## Hfe Hereditary hemochromatosis protein homolog in Mus musculus

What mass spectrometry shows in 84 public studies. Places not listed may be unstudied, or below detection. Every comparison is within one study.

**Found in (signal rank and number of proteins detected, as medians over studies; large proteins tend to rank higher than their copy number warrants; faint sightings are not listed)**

- gonadal white adipocytes [no. 1300 of 7600 (1 study)]
- splenic red pulp macrophages [no. 1400 of 6400 (1 study)]
- visceral adipose tissue [no. 2100 of 6300 (2 studies, 2100 to 2200)]
- subcutaneous adipose tissue [no. 2200 of 6200 (2 studies, 2000 to 2400)]
- liver endothelial cells [no. 1900 of 4100 (1 study)]
- liver-recruited macrophages [no. 2200 of 4600 (1 study)]
- hepatocytes [no. 2400 of 5300 (2 studies, 1300 to 3600)]
- preosteoclasts [no. 2700 of 5600 (1 study)]
- gonadal adipose tissue [no. 2900 of 6400 (1 study)]
- glomerulus [no. 3100 of 6300 (1 study)]
- epididymal white adipose tissue [no. 3100 of 6200 (3 studies, 770 to 3300)]
- liver sinusoidal endothelial cells [no. 3200 of 6500 (1 study)]
- brain endothelial cells [no. 3100 of 5800 (2 studies, 2900 to 3200)]
- cultured microglia [no. 3700 of 7000 (1 study)]
- subcutaneous white adipose tissue [no. 3400 of 6100 (3 studies, 2200 to 4100)]
- mammary xenograft tumor (Homo sapiens with Mus musculus) [no. 4000 of 8100 (1 study)]
- spleen [no. 4000 of 8200 (4 studies, 3300 to 4800)]
- glomeruli [no. 4400 of 9700 (1 study)]
- lung [no. 4200 of 8500 (4 studies, 3800 to 5000)]
- liver [no. 3600 of 6300 (26 studies, middle half 2800 to 4200)]
- bone marrow-derived macrophages [no. 3600 of 6200 (5 studies, 2300 to 4300)]
- cardiomyocytes [no. 3400 of 5500 (1 study)]
- BV-2 cells [no. 4200 of 8100 (1 study)]
- small intestine [no. 3900 of 6900 (1 study)]
- microglia [no. 3800 of 6300 (5 studies, 2600 to 5000)]
- pancreatic islets [no. 4500 of 8500 (2 studies, 4300 to 4700)]
- diaphragm [no. 3900 of 6100 (1 study)]
- thoracic aorta [no. 4500 of 7900 (1 study)]
- adipose tissue [no. 4200 of 6500 (1 study)]
- peritoneal macrophages [no. 4300 of 6800 (1 study)]
- brown adipose tissue [no. 4100 of 6000 (3 studies, 1800 to 4400)]
- IMG microglial cells [no. 4700 of 7700 (2 studies, 4400 to 4900)]
- forebrain [no. 4700 of 7600 (1 study)]
- RAW264.7 cells [no. 4300 of 6200 (1 study)]
- hippocampus [no. 4800 of 6800 (1 study)]
- testis [no. 5500 of 8400 (1 study)]

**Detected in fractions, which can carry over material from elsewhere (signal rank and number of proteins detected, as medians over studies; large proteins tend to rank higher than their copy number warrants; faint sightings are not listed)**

- bone marrow-derived macrophages, phagosomes [no. 440 of 2100 (1 study)]
- gonadal white adipocytes, culture medium [no. 1200 of 6900 (1 study)]

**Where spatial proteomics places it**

- plasma membrane [liver]

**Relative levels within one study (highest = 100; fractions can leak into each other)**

- cultured microglia 100, BV-2 cells 73, microglia 29

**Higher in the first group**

- trametinib plus nintedanib (7 days) vs untreated, in secreted proteins in concentrated culture supernatant of mouse 9091 pancreatic cancer cells: quantified only in 9091 day 7 (n=3)
- obese vs lean mice, ultracentrifugation-isolated AdEVs, in adipocyte-derived extracellular vesicles from epididymal white adipose tissue of male C57BL/6J mice, isolated by ultracentrifugation: 2.6× (n=4)
- LPS plus dexamethasone vs LPS alone (24 h), in bone marrow-derived macrophages differentiated in vitro with M-CSF from C57BL/6J mice: 1.9× (n=4)
- heterozygous Chchd10 mutant knock-in vs wild type, in heart tissue of mice: 2× (n=4)
- interleukin-4 (24 h) vs untreated, in wild type cells, in immortalized adult-derived mouse microglial (IMG) cells: 1.6× (n=3)
- interleukin-4 (24 h) vs untreated, in Kdm5b knockout cells, in immortalized adult-derived mouse microglial (IMG) cells: 1.8× (n=3)
- high-fat diet-induced obesity vs chow-fed control, in inguinal white adipose tissue of adult male C57BL/6J mice: 3.8× (n=5)
- cerulein-induced acute pancreatitis vs sham, in pancreas of mice: 1.6× (n=6)
- IL-4 (48 h) vs untreated, in mouse RAW264.7 macrophage cell line: 6.4× (n=3, technical repeats)
- high-fat diet vs control diet, in visceral white adipose tissue of adult male C57BL/6 mice: 2.9× (n=6)
- high-fat diet in low responders vs control diet, in visceral white adipose tissue of adult male C57BL/6 mice: 2.8× (n=6)

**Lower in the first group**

- LPS (10 ng/ml, 24 h) vs untreated, in bone marrow-derived macrophages differentiated in vitro with M-CSF from C57BL/6J mice: 1.7× (n=4)
- medium from Atg7 knockout adipocytes vs medium from wild type adipocytes, both on high-fat diet, in medium conditioned for 24 h by gonadal white adipose tissue adipocytes from high-fat-diet-fed mice: 4.5× (n=4)
- LPS (24 h) vs untreated, in wild type cells, in immortalized adult-derived mouse microglial (IMG) cells: 2.8× (n=3)
- LPS (24 h) vs untreated, in Kdm5b knockout cells, in immortalized adult-derived mouse microglial (IMG) cells: 3.1× (n=3)
- hepatocyte-specific Atg7 knockout vs control, in cytoplasmic fraction of livers from 3-month-old C57BL/6 mice: 2.2×
- Neisseria OMVs (50 µg/mL, 24 h) vs PBS, in mouse macrophages in culture: 2.7× (n=3)
- LPS (100 ng/ml, 24 h) vs untrained, in macrophages differentiated in culture from mouse Hoxb8 progenitors with M-CSF: 1.8× (n=4)
- day 21 vs day 7 of osteogenic differentiation, in matrix vesicles isolated from extracellular matrix of MC3T3-E1 mouse osteoblast cultures: 2× (n=3)
- Ndufs4 knockout vs non-targeting control, in allograft tumors of mouse melanoma cells grown in C57BL/6 mice: 1.4× (n=4)
- RANKL vs no RANKL, both with M-CSF and arginine, in preosteoclasts derived from mouse bone marrow cells cultured with M-CSF: 2× (n=4)
- 5% protein vs 20% protein diet, both high-carbohydrate, wild type, in white adipose tissue of mice: 2× (n=4)